== Brassica oleracea A0A0D3AIV0 – ADP/ATP translocase ==

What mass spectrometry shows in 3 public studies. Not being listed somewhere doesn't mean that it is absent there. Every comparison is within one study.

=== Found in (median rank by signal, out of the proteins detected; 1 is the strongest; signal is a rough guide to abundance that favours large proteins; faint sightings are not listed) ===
fermented cabbage (microbial community with Brassica oleracea) | no. 19 of 1000 (1 study)
leaf | no. 110 of 5200 (1 study)
seedling | no. 56 of 120 (1 study)